# NAD_binding_9 domain-containing protein (SAOUHSC_01890), Staphylococcus aureus [Q2FXF8]

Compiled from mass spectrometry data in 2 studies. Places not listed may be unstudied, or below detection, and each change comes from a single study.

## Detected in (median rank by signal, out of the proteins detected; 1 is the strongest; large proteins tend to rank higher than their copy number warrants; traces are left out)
cultured cells: no. 840 of 1300 (1 study)

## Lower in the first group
monensin-resistant mutant 2 vs susceptible parent strain, in Staphylococcus aureus USA300 JE2 strains grown in Mueller-Hinton broth: 2-fold (n=2)
monensin-resistant mutant 4 vs susceptible parent strain, in Staphylococcus aureus USA300 JE2 strains grown in Mueller-Hinton broth: 2.2-fold (n=2)

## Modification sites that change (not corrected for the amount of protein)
S50 phosphorylation (Q2FXF8): acidic pH 5.5 vs pH 7.4, wild type, in Staphylococcus aureus NCTC 8325 cells: 2.4-fold lower (n=4)